**APC1, Anaphase-promoting complex subunit 1, Saccharomyces cerevisiae [P53886]**

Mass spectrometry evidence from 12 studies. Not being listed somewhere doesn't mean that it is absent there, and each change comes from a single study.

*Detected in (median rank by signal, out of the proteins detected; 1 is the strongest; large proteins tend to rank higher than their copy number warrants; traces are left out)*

cultured cells; #2200 of 4100 (7 studies, 760 to 2900)

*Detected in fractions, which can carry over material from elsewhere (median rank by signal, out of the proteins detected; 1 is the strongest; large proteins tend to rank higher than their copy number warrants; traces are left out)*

cultured cells, chromatin; #790 of 4600 (1 study)

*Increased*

2 h recovery vs YPE growth, wild type [Saccharomyces cerevisiae cells]: 1.5× (n=3)
oleate vs glucose as carbon source [whole cells of Saccharomyces cerevisiae strain BY4741]: 1.7× (n=4)

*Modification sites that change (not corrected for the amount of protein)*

S1443 phosphorylation (P53886): nitrogen starvation vs exponential growth, wild type [Saccharomyces cerevisiae wild-type cells grown in synthetic dextrose complete medium]: 1.6× higher (n=6)
S272 phosphorylation (P53886): nitrogen starvation vs exponential growth, wild type [Saccharomyces cerevisiae wild-type cells grown in synthetic dextrose complete medium]: 1.5× lower (n=6)
S285 phosphorylation (P53886): rim15 deletion vs wild type, both treated with rapamycin for 1 h [Saccharomyces cerevisiae cells grown in synthetic dextrose complete medium]: 4.4× lower (n=3)